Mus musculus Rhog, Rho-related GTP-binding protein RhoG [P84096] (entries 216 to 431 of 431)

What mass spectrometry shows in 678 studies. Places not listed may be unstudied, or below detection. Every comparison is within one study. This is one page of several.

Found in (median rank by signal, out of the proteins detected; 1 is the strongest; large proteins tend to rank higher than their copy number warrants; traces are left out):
anterior presomitic mesoderm: #2500 of 7500 (1 study)
cardiac endothelial cells: #1300 of 2100 (1 study)
intestinal crypts: #1800 of 3800 (2 studies, 780 to 2800)
renal proximal tubule cells: #1300 of 2000 (1 study)
NIH-3T3 cells: #2000 of 4900 (7 studies, 1600 to 2900)
Pfa1 embryonic fibroblasts: #1600 of 2800 (1 study)
3T3-L1 adipocytes: #1600 of 3000 (1 study)
somites: #2600 of 7500 (1 study)
muscle stem cells: #2400 of 5900 (2 studies, 1200 to 3500)
small intestine epithelium: #2000 of 4200 (2 studies, 1600 to 2500)
cortico-hippocampal neurons: #1900 of 3800 (1 study)
superior mesenteric artery: #1500 of 2400 (1 study)
testis: #2400 of 5900 (7 studies, 1500 to 3800)
skin fibroblasts: #2300 of 5400 (1 study)
ovary: #2700 of 6900 (2 studies, 2600 to 2800)
left ventricle: #2300 of 4900 (3 studies, 2000 to 2500)
right ventricle: #2300 of 5000 (2 studies, 1900 to 2600)
liver: #2300 of 5200 (62 studies, middle half 1800 to 2800)
jejunum: #2400 of 5400 (3 studies, 1300 to 3300)
LM3 cells: #2500 of 5800 (1 study)
heart left ventricle: #2300 of 5000 (3 studies, 2000 to 2500)
sperm: #2200 of 4600 (2 studies, 1700 to 2800)
skeletal muscle: #2100 of 3800 (9 studies, middle half 1900 to 2100)
Pfa1 cells: #2200 of 4100 (1 study)
diaphragm: #2700 of 6100 (1 study)
cardiomyocytes: #2600 of 5800 (2 studies, 2100 to 3000)
blood plasma: #1700 of 2400 (1 study)
neuroblastoma tumor: #3200 of 8200 (2 studies, 2500 to 3800)
CLU177 cells: #2300 of 4100 (1 study)
dentate gyrus granule cell layer: #2200 of 3700 (1 study)
muscle: #2200 of 3500 (1 study)
Paneth cells (Mus musculus with Salmonella enterica): #2500 of 4600 (1 study)
spinal cord neural stem cells: #2700 of 5400 (1 study)
gastrocnemius muscle: #2600 of 4700 (2 studies, 2300 to 2800)
embryonic cerebral cortex: #2900 of 6200 (2 studies, 2600 to 3200)
embryo head: #3200 of 7400 (1 study)
right atrium: #2800 of 5500 (2 studies, 2500 to 3100)
C2C12 myotubes: #2300 of 3800 (3 studies, 590 to 3200)
left atrium: #2800 of 5300 (2 studies, 2400 to 3200)
E0771 cells: #3000 of 6000 (1 study)
Paneth cells: #2700 of 4600 (1 study)
mIMCD-3 cells: #2800 of 5100 (2 studies, 2000 to 3700)
retinal progenitor cells: #2700 of 4700 (1 study)
spermatogonia: #3500 of 7300 (1 study)
kidney tubules: #3300 of 6600 (1 study)
reprogrammed hepatocytes: #2600 of 3800 (1 study)
NSC-34 cells: #3400 of 6300 (1 study)
Neuro-2a cells: #3600 of 7200 (2 studies, 3200 to 4100)
spinal cord stem cell cultures: #3000 of 4900 (1 study)
blastocyst: #3100 of 5200 (2 studies, 2400 to 3900)
embryonic stem cells: #3400 of 5700 (3 studies, 2700 to 4400)
iKras PDAC cells: #3300 of 5100 (1 study)
retina: #3800 of 6700 (4 studies, 2600 to 4800)
MIN6 cells: #4400 of 8300 (1 study)
neural retina: #3800 of 6200 (2 studies, 3200 to 4400)
midbrain: #3500 of 5100 (1 study)
hippocampal neurons: #4200 of 7300 (2 studies, 3700 to 4600)
round spermatids: #3600 of 5200 (1 study)
primary neurons: #6200 of 9200 (1 study)

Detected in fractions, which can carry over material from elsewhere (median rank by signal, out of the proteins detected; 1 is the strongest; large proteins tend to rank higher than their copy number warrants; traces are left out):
brain and spinal cord, myelin: #68 of 4400 (1 study)
splenic dendritic cells, plasma membrane: #40 of 1400 (1 study)
RAW264.7 cells, exosomes: #39 of 790 (1 study)
bone marrow, membranes: #140 of 8500 (1 study)
T-cell blasts, exosomes: #85 of 3100 (1 study)
bone marrow-derived macrophages, phagosomes: #85 of 2100 (1 study)
T-cell blasts, T-cell immunological synaptosomes: #120 of 3300 (1 study)
dental epithelium, cytoplasm: #62 of 790 (1 study)
brain microvessels, microvascular fragments: #230 of 9100 (1 study)
bone marrow-derived dendritic cells, phagosomes: #120 of 2300 (1 study)
K7M2 cells, extracellular vesicles: #75 of 700 (1 study)
brain, myelin: #92 of 640 (5 studies, 71 to 130)
RAW264.7 cells, phagosomes: #220 of 2800 (1 study)
Melan-A cells, extracellular vesicles: #130 of 830 (1 study)
splenic dendritic cells, intracellular compartment: #170 of 1500 (1 study)
cytotoxic T cells, extracellular vesicles: #150 of 1100 (2 studies, 130 to 180)
bone marrow neutrophils, neutrophil extracellular traps: #340 of 4600 (1 study)
bone marrow-derived macrophages, extracellular vesicles: #150 of 830 (1 study)
induced regulatory T cells, cell surface: #290 of 2400 (1 study)
small intestinal epithelial cells, membranes: #490 of 6400 (1 study)
spinal cord, insoluble fraction: #390 of 3800 (1 study)
lung, nuclear extract: #630 of 7400 (1 study)
MH-S cells, extracellular vesicles: #490 of 4300 (1 study)
bone marrow neutrophils, neutrophil extracellular traps (Mus musculus with SFTS virus): #490 of 4200 (1 study)
B16-F10 cells, extracellular vesicles: #300 of 1400 (2 studies, 250 to 340)
dermal microvascular endothelial cells, extracellular vesicles: #470 of 3300 (1 study)
blood plasma, extracellular vesicles: #340 of 1700 (2 studies, 220 to 450)
brain, extracellular vesicles: #450 of 2900 (2 studies, 290 to 610)
mesothelial cells, membranes: #680 of 6000 (1 study)
E0771 LM2 cells, plasma membrane: #510 of 3300 (1 study)
GT1-7 cells, light organelle pellet: #530 of 3500 (1 study)
lung, extracellular vesicles: #470 of 2600 (1 study)
TKE2 cells, extracellular vesicles: #310 of 1200 (1 study)
spleen, integral membranes: #460 of 2200 (1 study)
cultured cancer cell lines, extracellular vesicles: #360 of 1400 (1 study)
GT1-7 cells, mitochondria: #600 of 3400 (1 study)
bone marrow, cytoplasm: #890 of 7300 (1 study)
B16-F1 cells, extracellular vesicles: #400 of 1500 (1 study)
brain endothelial cells, extracellular vesicles: #750 of 4900 (1 study)
striatum, synaptosomes: #970 of 7800 (1 study)
dental epithelium, nucleus: #500 of 2000 (1 study)
B16-F1R2 cells, extracellular vesicles: #440 of 1500 (1 study)
brain, mitochondria: #560 of 2400 (1 study)
lung, integral membranes: #540 of 2200 (1 study)
synaptosomes: #670 of 3000 (1 study)
brain, membranes: #790 of 4000 (2 studies, 630 to 950)
heart, mitochondria: #580 of 2000 (1 study)
cerebellum, synaptic membranes: #740 of 3000 (1 study)
hippocampus, synaptosomes: #1100 of 5600 (2 studies, 840 to 1300)
hepatic stellate cells, membranes: #920 of 3900 (1 study)
brain, synaptoneurosomes: #1000 of 4300 (1 study)
hippocampus, synaptic membranes: #860 of 2900 (1 study)
cerebral cortex, synaptosomes: #1500 of 8100 (1 study)
embryonic fibroblasts, membranes: #1000 of 3700 (1 study)
C2C12 cells, cytoplasm: #1400 of 6900 (1 study)
inferior colliculus, synaptosome-enriched P2 fraction: #1200 of 4700 (1 study)
cerebral cortex, synaptoneurosomes: #1300 of 5500 (2 studies, 630 to 2000)
gonadal white adipocytes, culture medium: #1800 of 6900 (1 study)

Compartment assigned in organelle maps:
plasma membrane: cortical neurons, kidney, liver, E14TG2a cells

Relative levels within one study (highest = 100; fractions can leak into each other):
mesangial cells 100, glomerular endothelial cells 75, podocytes 32
lung 100, spleen 98, thymus 69, kidney 4
microglia 100, cultured microglia 84, BV-2 cells 17
brain 100, kidney 30, liver 28
lung 100, spleen 97, bone marrow 87, brain 57, down to kidney 10
dorsal spinal cord 100, sciatic nerve 45, dorsal root ganglion 24, paw skin 17
fractions of neural stem cells: whole 100, nucleus 69, cytosol 46
tectum 100, striatum 92, septum 92, cerebellum 52, down to hippocampus 38
fractions of 4T1 cells: small extracellular vesicles 100, large extracellular vesicles 35, blebbisomes 28, 2800 g pellet 17, down to motile vesicles 15

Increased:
high-fat diet vs normal chow diet — aorta arch of adult male Ldlr-/- mice — 1.5× (n=5)
angiotensin II infusion vs saline — aorta segments of adult male Ldlr-/- mice — 2× (n=48)
mTOR inhibitor (5 days) vs normal E4.5 — single pre-implantation mouse embryos — 1.9× (n=4)
LPS (48 h) vs untreated, wild type — bone marrow-derived macrophages from mice — 1.7× (n=3)
4 weeks vs 1 week of age — brain of C57BL/6J mice — 6.3× (n=9)
LPS (48 h) vs unchallenged, wild type mice — bronchoalveolar lavage fluid of mice — 5.4×
LPS (48 h) vs unchallenged, mannose receptor knockout mice — bronchoalveolar lavage fluid of mice — 5.9×
high-fat diet vs normal chow diet — interscapular brown adipose tissue of mice — 1.3× (n=4)
FOXK1 overexpression vs empty vector, both activated with CD3/CD28 for 48 h — primary CD4+ T cells from mice transduced with a Foxk1 vector vs primary CD4+ T cells from mice transduced with an empty vector — 1.5× (n=4)
72 h of epiblast-like cell induction vs untreated — mouse embryonic stem cells (E14TG2a) differentiated towards epiblast-like cells — 1.7× (n=4)
8 weeks high-fat diet vs 8 weeks regular chow — epididymal visceral white adipose tissue of mice — 1.9× (n=5)
4 weeks high-fat diet then 4 weeks chow vs 8 weeks regular chow — epididymal visceral white adipose tissue of mice — 1.8× (n=5)
72 h vs 0 h — mouse embryonic stem cell-derived gastruloids — 1.7× (n=3)
96 h vs 0 h — mouse embryonic stem cell-derived gastruloids — 1.9× (n=3)
120 h vs 0 h — mouse embryonic stem cell-derived gastruloids — 1.9× (n=3)
AAV wild-type Rbm20 vs PBS, in wild-type mice — hearts of mice — 1.4× (n=4)
day 4 neutrophils vs day 0 progenitors, control cells — neutrophils differentiated from mouse Hoxb8 cells for 4 days vs mouse Hoxb8 cell-derived progenitors, before differentiation — 4× (n=3)
unilateral ureteral obstruction vs sham operation — kidney of adult mice — 17× (n=5)
liver-specific Uox knockout vs control — kidney of mice with hepatocyte-specific Uox deletion and control mice — 1.6× (n=6)
CCl4 vs olive oil control — liver of male C57BL/6 mice — 1.4× (n=3)
advanced NASH (fibrotic) vs normal — liver of mice — 1.8× (n=8)
high-fat diet vs regular chow diet, 6 months — liver of Ldlr-deficient mice — 24× (n=6)
liver-specific Lonp1 knockout vs wild type — liver of mice — 1.7× (n=3)
hepatocyte-specific Atg7 knockout vs control — cytoplasmic fraction of livers from 3-month-old C57BL/6 mice — 3.4×
fast food-mimicking diet vs low-fat diet, both at 22 °C for 24 weeks — liver of adult male mice — 1.6× (n=6)
cerulein-induced acute pancreatitis vs sham — pancreas of mice — 1.6× (n=6)
treated vs untreated — proximal colon of mice — 1.5× (n=8)
IFN-γ activation vs resting — phagosomes isolated from RAW264.7 mouse macrophages — 2.4× (n=3)
Pkp2 conditional knockout vs control — right ventricle of mice — 1.4× (n=5)
chronic hypoxia vs standard chow diet (normoxia) — right ventricle of adult mice — 1.5× (n=4)
chronic hypoxia added to high-fat diet and L-NAME vs high-fat diet and L-NAME alone — right ventricle of adult mice — 1.5× (n=5)
round spermatids vs late diplotene spermatocytes — sorted male germ cells from mouse testis — 2.6× (n=3)
skin incision vs sham — skin of mice — 2.4× (n=3)
imiquimod with vehicle gel vs vehicle gel only — back skin of adult mice — 1.8× (n=6)
zygotene vs leptotene spermatocytes — sorted male germ cells from mouse testis — 2.8× (n=3)
4 weeks vs 1 week of age — spleen of C57BL/6J mice — 1.6× (n=10)
smooth muscle-specific LRP1 knockout vs wild type — superior mesenteric artery of 14-week-old mice — 1.5× (n=4)
corneal abrasion (18 h) vs basal, in Pax6+/- mutant mice — tears of adult male mice — 4× (n=5)
human aromatase overexpression (AROM+) vs wild type — testis of 11-month-old male mice — 2.4× (n=3)

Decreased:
LPS + IL-4 stimulation vs naive — primary B cells from mouse lymph nodes, activated in culture — 2.7× (n=3)
anti-CD40 + IL-4 (40 h) vs naive — B cells purified from lymph nodes of adult C57BL/6 mice — 1.8× (n=3)
anti-IgM (40 h) vs naive — B cells purified from lymph nodes of adult C57BL/6 mice — 2.1× (n=3)
anti-IgM + anti-CD40 (40 h) vs naive — B cells purified from lymph nodes of adult C57BL/6 mice — 2.5× (n=3)
anti-IgM + anti-CD40 + IL-4 (40 h) vs naive — B cells purified from lymph nodes of adult C57BL/6 mice — 2.7× (n=3)
anti-IgM + IL-4 (40 h) vs naive — B cells purified from lymph nodes of adult C57BL/6 mice — 2.6× (n=3)
CD3/CD28 activation for 48 h vs non-stimulated, empty vector — primary CD4+ T cells from mice transduced with an empty vector — 1.7× (n=4)
CD3/CD28 stimulation for 48 h vs not stimulated, Foxk1 knockout — CD8+ T cells from wild-type mice — 2.4× (n=4)
Clpp knockout plus Lonp1 knockdown vs control — immortalized mouse embryonic fibroblasts — quantified only in control (n=3)
Lonp1 siRNA knockdown vs non-targeting siRNA, both in Clpp knockout cells — immortalized mouse embryonic fibroblasts — quantified only in CLPP KO (n=3)
AML1-ETO-driven vs MLL-AF9-driven leukemia — leukemia stem cell-enriched GFP+Kit+ bone marrow cells from mice transplanted with LSK cells transduced with an oncogene — 1.7× (n=4)
DEN-induced tumor vs saline-treated liver — mitochondria isolated from liver of adult C3H/HeJ mice — 1.9× (n=8)
NPLC0393 vs no NPLC0393, both with CCl4 — liver of male C57BL/6 mice — 1.3× (n=3)
4 weeks vs 1 week of age — liver of C57BL/6J mice — 1.9× (n=10)
24 h activation with anti-CD3/CD28 vs resting, young mice — naive CD4+ T cells purified from spleens of mice — 1.6× (n=3)
valinomycin vs vehicle — mouse NIH-3T3 fibroblasts — quantified only in DMSO control (n=3)
24 h 2D culture of primary hepatocytes vs whole liver — primary hepatocytes isolated from liver of adult male C57BL/6NTac mice and 2D-cultured vs liver of adult male C57BL/6NTac mice — 1.9× (n=8)
activated (CD11a-positive) vs control (CD11a-negative) CD4+ T cells, in P2rx7 knockout mice — flow-sorted splenic CD4+ T cells from Plasmodium chabaudi-infected mice at day 6 of infection — 1.5× (n=3)

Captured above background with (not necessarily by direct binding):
FZD4-BioID pull-down vs GFP-BioID pull-down — streptavidin pull-downs of V5-FZD4-BioID from mouse bEnd.3 brain endothelial cells vs streptavidin pull-downs of GFP-BioID from mouse bEnd.3 brain endothelial cells — 2.8× (n=2)
Twinkle-K320E-APEX2 vs empty vector — APEX2 proximity-labelling streptavidin pull-downs from mouse C2C12 myoblasts — quantified only in K320E-APEX2 (n=3)
CD5-OST pull-down vs wild-type control pull-down, not stimulated — Strep-Tactin pull-downs from short-term expanded primary CD4+ T cells of mice — 2.9× (n=3)
CD5-OST pull-down vs wild-type control pull-down, anti-CD3 and anti-CD4 stimulation for 120 s — Strep-Tactin pull-downs from short-term expanded primary CD4+ T cells of mice — 2.6× (n=3)
CD5-OST pull-down vs wild-type control pull-down, anti-CD3 and anti-CD4 stimulation for 300 s — Strep-Tactin pull-downs from short-term expanded primary CD4+ T cells of mice — 2.5× (n=3)
HNF1B pull-down vs IgG control — chromatin immunoprecipitates from formaldehyde-crosslinked kidney of C57BL/6N mice — quantified only in HNF1B (n=4)
PROX1 pull-down vs control IgG — anti-PROX1 and control IgG chromatin pull-downs from crosslinked nuclear extracts of liver of adult C57BL/6N mice — quantified only in PROX1 (n=4)
B2 SINE 5' fragment RNA pull-down vs biotin-only pull-down — sciatic nerve axoplasm of mice, pulled down with biotinylated RNA — 2.7× (n=3)

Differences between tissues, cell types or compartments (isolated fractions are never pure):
MoVes vs small EVs — extracellular vesicles from mouse 4T1 breast cancer cells — 5.9× lower (n=3)
MoVes vs large EVs — extracellular vesicles from mouse 4T1 breast cancer cells — 2.6× lower (n=3)
brain capillary fraction vs whole brain lysate — Mus musculus — 2.4× higher (n=4)
GFP-positive interneurons vs GFP-negative cells, both from sham mice — Mus musculus — 7.2× lower (n=6)
GFP-positive interneurons vs GFP-negative cells, both sham — Mus musculus — 5.6× lower (n=6)
dentate gyrus granule cells vs CA pyramidal cells — Mus musculus — 1.9× lower (n=2)
dorsal spinal cord vs dorsal root ganglia — Mus musculus — 4.2× higher (n=6)
kidney vs brain — Mus musculus — 2.9× lower (n=2)
kidney vs brain — Mus musculus — 3.4× lower (n=2)
abscess vs cortex, 4 days post infection — Mus musculus — 17× higher (n=3)
liver vs brain — Mus musculus — 3.3× lower (n=2)
liver vs brain — Mus musculus — 3.6× lower (n=2)
lung vs kidney — Mus musculus — 23× higher (n=3)
lung vs liver — Mus musculus membranes — 9.9× higher (n=3)
lung vs liver, ZT7 — Mus musculus nuclear extract — 6.1× higher (n=3)
lung vs liver, ZT10 — Mus musculus nuclear extract — 5.7× higher (n=3)
podocytes vs endothelial cells — Mus musculus — 2.2× lower (n=5)
TIS vs parental cell lysate — Mus musculus T-cell blasts — 12× higher (n=3)
exosomes vs parental cell lysate — Mus musculus T-cell blasts — 22× higher (n=3)
TIS vs parental cell lysate — Mus musculus T-cell blasts — 25× higher (n=3)
exosomes vs parental cell lysate — Mus musculus T-cell blasts — 7.4× higher (n=3)
tendon vs central muscle — soleus muscle of mice, dissected into parts — 2.7× higher (n=4)
tendon vs muscle-tendon junction — soleus muscle of mice, dissected into parts — 3.1× higher (n=4)
thymus vs spleen — Mus musculus — 1.6× lower (n=3)